== mrpl9, Large ribosomal subunit protein uL3m, Schizosaccharomyces pombe ==

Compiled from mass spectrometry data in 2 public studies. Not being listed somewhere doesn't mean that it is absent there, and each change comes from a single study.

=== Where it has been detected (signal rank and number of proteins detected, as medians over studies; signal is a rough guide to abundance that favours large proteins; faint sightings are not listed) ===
  cultured cells  rank 2400 of 3600 (1 study)

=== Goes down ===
  phosphate-free medium for 8 h vs before starvation, in Schizosaccharomyces pombe whole-cell lysates: 1.3×
  phosphate-free medium for 12 h vs before starvation, in Schizosaccharomyces pombe whole-cell lysates: 1.5×
  phosphate-free medium for 24 h vs before starvation, in Schizosaccharomyces pombe whole-cell lysates: 1.7×